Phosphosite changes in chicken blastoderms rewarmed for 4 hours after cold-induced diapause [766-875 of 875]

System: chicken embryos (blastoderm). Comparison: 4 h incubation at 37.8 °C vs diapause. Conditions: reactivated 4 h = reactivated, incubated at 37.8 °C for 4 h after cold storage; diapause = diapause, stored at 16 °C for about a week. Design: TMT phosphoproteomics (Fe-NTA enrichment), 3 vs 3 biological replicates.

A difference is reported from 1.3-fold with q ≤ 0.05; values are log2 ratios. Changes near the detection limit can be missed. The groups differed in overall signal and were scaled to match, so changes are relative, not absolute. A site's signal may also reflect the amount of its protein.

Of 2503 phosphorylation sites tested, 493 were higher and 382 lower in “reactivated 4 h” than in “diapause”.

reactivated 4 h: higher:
TRA2B S22 (Transformer-2 beta) [Q9DDU8]: +0.5, 3/3 agree; TP53BP1 S1371 (Tumor protein p53 binding protein 1) [A0A1D5P3K1]: +0.5, 3/3 agree; FBRSL1 S407 (Fibrosin like 1) [A0A3Q2TTI3]: +0.5, 3/3 agree; MARK2 S474 (Non-specific serine/threonine protein kinase) [A0A3Q3AM84]: +0.5, 3/3 agree; TCOF1 S67 (LisH domain-containing protein) [F1NRG3]: +0.5, 3/3 agree; E1BV10 S459 (Chromosome alignment maintaining phosphoprotein 1): +0.5, 3/3 agree; RBMXL1 S252 (RRM domain-containing protein) [F1NZD3]: +0.5, 3/3 agree; RIF1 S2027+S2029 (Telomere-associated protein RIF1) [E1C2U2]: +0.5, 3/3 agree; TCF20 S521 (Transcription factor 20) [A0A1D5P5K6]: +0.5, 3/3 agree; RCJMB04_1i19 S59+S60 (Thymopoietin) [Q5ZMN6]: +0.5, 3/3 agree; MAP1B S1908 (Microtubule associated protein 1B) [E1C1Q2]: +0.5, 3/3 agree; RSF1 S628 (Remodeling and spacing factor 1) [A0A1D5P927]: +0.5, 3/3 agree; MAP7D1 S468+S475 (MAP7 domain containing 1) [F1NYV3]: +0.5, 3/3 agree; SRPK1 S402 (SRSF protein kinase 1) [A0A1D5PFV9]: +0.5, 3/3 agree; MCM9 S1121 (DNA helicase MCM9) [A0A0A0MQ52]: +0.5, 3/3 agree; ANKRD17 S2392 (Ankyrin repeat domain 17) [A0A1D5PWZ8]: +0.5, 3/3 agree; BCL11A S591 (Uncharacterized protein) [A0A1D5PMI2]: +0.5, 3/3 agree; NACAD T110 (NAC-A/B domain-containing protein) [A0A3Q2U8F5]: +0.5, 3/3 agree; LEO1 S209 (Uncharacterized protein) [A0A1D5PHE8]: +0.5, 3/3 agree; CBX3 S96+S100 (Uncharacterized protein) [A0A1D5PEX8]: +0.5, 3/3 agree; RSL1D1 S380 (Uncharacterized protein) [A0A1D5NWM7]: +0.5, 3/3 agree; SEPTIN9 S69 (Septin-type G domain-containing protein) [A0A3Q2UCE0]: +0.5, 3/3 agree; C5H14orf4 S585 (Interferon regulatory factor 2 binding protein like) [A0A1D5NX91]: +0.5, 3/3 agree; PPM1G S209 (Protein phosphatase, Mg2+/Mn2+ dependent 1G) [A0A3Q2UCN9]: +0.4, 3/3 agree; RCJMB04_3h16 S215 (SR-related CTD associated factor 4) [Q5F447]: +0.4, 3/3 agree; ZMYND8 S585 (Zinc finger MYND-type containing 8) [F1NME8]: +0.4, 3/3 agree; LIMA1 S223 (LIM domain and actin binding 1) [A0A1D5PTF4]: +0.4, 3/3 agree; MORC1 S747 (MORC family CW-type zinc finger 2) [A0A3Q3B150]: +0.4, 3/3 agree; ERCC6L S1100 (ERCC excision repair 6 like, spindle assembly checkpoint helicase) [F1NCD0]: +0.4, 3/3 agree.
ZC3H13 S370 (Zinc finger CCCH-type containing 13) [E1BXC5]: +0.4, 3/3 agree; ZC3H13 S207+S209 (Zinc finger CCCH-type containing 13) [E1BXC5]: +0.4, 3/3 agree; CLTA S167 (Clathrin light chain) [Q5ZHR7]: +0.4, 3/3 agree; SRSF5A S256+S259 (Serine/arginine-rich splicing factor 5a) [A0A1D5P407]: +0.4, 3/3 agree; ZC3H13 S198 (Zinc finger CCCH-type containing 13) [E1BXC5]: +0.4, 3/3 agree; EDC4 S715 (Enhancer of mRNA decapping 4) [A0A1D5P1Q3]: +0.4, 3/3 agree; RCJMB04_33c18 S160 (Spermatogenesis associated serine rich 2 like) [Q5ZHU5]: +0.4, 3/3 agree; PRPF40A S138 (Pre-mRNA processing factor 40 homolog A) [F1NCE3]: +0.4, 3/3 agree; STMN1 S38 (Stathmin) [P31395]: +0.4, 3/3 agree; RRBP1 S165 (Rib_recp_KP_reg domain-containing protein) [F1P0K1]: +0.4, 3/3 agree; TERF2 S562 (Telomeric repeat-binding factor 2) [Q9PU53]: +0.4, 3/3 agree; A0A1D5PDV7 S62 (Uncharacterized protein): +0.4, 3/3 agree; EIF3G S59 (Eukaryotic translation initiation factor 3 subunit G) [A0A1D5PV41]: +0.4, 3/3 agree; TP53BP1 T840 (Tumor protein p53 binding protein 1) [A0A1D5P3K1]: +0.4, 3/3 agree; RCJMB04_4e18 S291 (PNN interacting serine and arginine rich protein) [Q5ZLZ3]: +0.4, 3/3 agree; WHSC1 S516 (Uncharacterized protein) [A0A3Q2UKJ4]: +0.4, 3/3 agree; LOC112530206 S281 (Zinc finger and BTB domain containing 8A) [A0A1D5PGZ2]: +0.4, 3/3 agree; SRPRA S300 (Uncharacterized protein) [A0A3Q3AVI8]: +0.4, 3/3 agree; SIPA1L1 S1565 (Uncharacterized protein) [E1BQZ3]: +0.4, 3/3 agree; HDGFRP2 S305 (LEDGF domain-containing protein) [R4GK64]: +0.4, 3/3 agree; CAMSAP1 S1226 (Calmodulin regulated spectrin associated protein 1) [F1NV18]: +0.4, 3/3 agree; BUD13 S473 (BUD13 homolog) [A0A1D5PGI9]: +0.4, 3/3 agree; LEO1 S235+S243 (Uncharacterized protein) [A0A1D5PHE8]: +0.4, 3/3 agree; E1BV10 S647 (Chromosome alignment maintaining phosphoprotein 1): +0.4, 3/3 agree; TFDP2 S86 (Uncharacterized protein) [A0A1D5PR78]: +0.4, 3/3 agree; ANLN S449 (Anillin actin binding protein) [A0A1D5P894]: +0.4, 3/3 agree; ZMYND8 S477+T480+S482 (Zinc finger MYND-type containing 8) [F1NME8]: +0.4, 3/3 agree; CZH18ORF25 S79 (RNF111_N domain-containing protein) [A0A1D5PPP4]: +0.4, 3/3 agree; CEP170 S718 (Centrosomal protein 170) [A0A3Q2U952]: +0.4, 3/3 agree.
TGFB1I1 S298 (Uncharacterized protein) [A0A3Q2UAL9]: +0.4, 3/3 agree; SET S15 (Uncharacterized protein) [F2Z4L4]: +0.4, 3/3 agree; ATXN2L T477 (Ataxin 2) [A0A3Q2UET9]: +0.4, 3/3 agree; RPS8 T189 (40S ribosomal protein S8) [A0A1D5PT58]: +0.4, 3/3 agree; NUMB S408 (PID domain-containing protein) [A0A1D5NU12]: +0.4, 3/3 agree; CTDP1 S946+S949 (CTD phosphatase subunit 1) [A0A3Q2U767]: +0.4, 3/3 agree; PCF11 S793 (PCF11 cleavage and polyadenylation factor subunit) [F1NVV0]: +0.4, 3/3 agree; NCOA3 S554 (Nuclear receptor coactivator) [A0A3Q2UJ10]: +0.4, 3/3 agree; TLE3 S250 (TLE family member 3, transcriptional corepressor) [F1NDB6]: +0.4, 3/3 agree; V9GW36 S596+S605+S606 (Alpha thalassemia/mental retardation syndrome): +0.4, 3/3 agree; ARHGAP5 S1175 (Rho GTPase activating protein 5) [F1NG56]: +0.4, 3/3 agree; DEK S31 (SAP domain-containing protein) [Q5F422]: +0.4, 3/3 agree; ZNF687 S218+S220 (Zinc finger protein 687) [A0A1D5PTU9]: +0.4, 3/3 agree; TFIP11 S55 (Tuftelin-interacting protein 11) [Q5ZII9]: +0.4, 3/3 agree; NUP98 S868 (Nucleoporin 98) [A0A1D5PBD8]: +0.4, 3/3 agree; FAM76A S350 (Protein FAM76A) [A0A452J7X5]: +0.4, 3/3 agree; SRSF6 S322+S324 (Uncharacterized protein) [A0A1D5P892]: +0.4, 3/3 agree; FAM21C S306 (CAP-ZIP_m domain-containing protein) [F1NZV4]: +0.4, 3/3 agree; BCL9 T115 (BCL9 transcription coactivator) [A0A1D5PQ44]: +0.4, 3/3 agree; GATAD2B T258+S260+S272 (GATA zinc finger domain containing 2B) [A0A3Q3AF88]: +0.4, 3/3 agree; CWC22 S844 (Pre-mRNA-splicing factor CWC22 homolog) [F1NI57]: +0.4, 3/3 agree; CCNB3 S43 (G2/mitotic-specific cyclin-B3) [A0A1L1RLD1]: +0.4, 3/3 agree; FAM117A S194 (Family with sequence similarity 117 member A) [A0A3Q3A9V0]: +0.4, 3/3 agree; TFDP3 S23 (Transcription factor) [F1P3E8]: +0.4, 3/3 agree; ZC3H18 S842 (Zinc finger CCCH-type containing 18) [E1C1G5]: +0.4, 3/3 agree; A0A3Q2U2V1 S157+T158 (Uncharacterized protein): +0.4, 3/3 agree; DCLK1 S352+S362 (Uncharacterized protein) [A0A3Q2TXW7]: +0.4, 3/3 agree; DCLK1 S302 (Uncharacterized protein) [A0A3Q2TXW7]: +0.4, 3/3 agree; CWC22 S844+S846 (Pre-mRNA-splicing factor CWC22 homolog) [F1NI57]: +0.4, 3/3 agree.
LUZP1 S924 (Leucine zipper protein 1) [R4GHN9]: +0.4, 3/3 agree; BCL9 T256 (BCL9 transcription coactivator) [A0A1D5PQ44]: +0.4, 3/3 agree; AAK1 T539 (AP2 associated kinase 1) [A0A1D5NWL7]: +0.4, 3/3 agree; PNN S666 (Pinin, desmosome associated protein) [E1C2F2]: +0.4, 3/3 agree; HIC2 S173 (Uncharacterized protein) [A0A1D5P7L2]: +0.4, 3/3 agree; NMT2 T64+S68+S70 (Glycylpeptide N-tetradecanoyltransferase) [E1BTJ1]: +0.4, 3/3 agree; CAST T268 (Uncharacterized protein) [A0A3Q2U6J9]: +0.4, 3/3 agree; EIF4B S562 (Eukaryotic translation initiation factor 4B) [A0A1L1RTK9]: +0.4, 3/3 agree; SON S974 (Uncharacterized protein) [A0A3Q2TXG3]: +0.4, 3/3 agree; NAV1 S614 (Neuron navigator 1) [A0A3Q2U9T6]: +0.4, 3/3 agree; SETD2 S518 (Histone-lysine N-methyltransferase) [A0A3Q3AH13]: +0.4, 3/3 agree; RCJMB04_25f13 S575+S587 (LisH domain-containing protein) [Q5F3A3]: +0.4, 3/3 agree; RCJMB04_16d21 S123 (Cold shock domain-containing protein E1) [Q5F3I2]: +0.4, 3/3 agree; AKIRIN2 S21 (Akirin) [E1C249]: +0.4, 3/3 agree; O57580 S1004 (High molecular mass nuclear antigen): +0.4, 3/3 agree; PWWP2A S112 (PWWP domain containing 2A) [A0A1D5PHW2]: +0.4, 3/3 agree; HDAC1 S421 (Histone deacetylase 1) [P56517]: +0.4, 3/3 agree; RLIM S175 (RING-type domain-containing protein) [A0A1D5NVD1]: +0.4, 3/3 agree; RAB11FIP1 S1104 (RAB11 family interacting protein 1) [A0A3Q2U8V0]: +0.4, 3/3 agree; LARP1 T407 (La ribonucleoprotein domain family member 1) [A0A3Q3ACZ0]: +0.4, 3/3 agree; RIF1 S2138 (Telomere-associated protein RIF1) [E1C2U2]: +0.4, 3/3 agree; MED13 S897 (Mediator of RNA polymerase II transcription subunit 13) [F1P413]: +0.4, 3/3 agree; NMT2 S68+S70 (Glycylpeptide N-tetradecanoyltransferase) [E1BTJ1]: +0.4, 3/3 agree.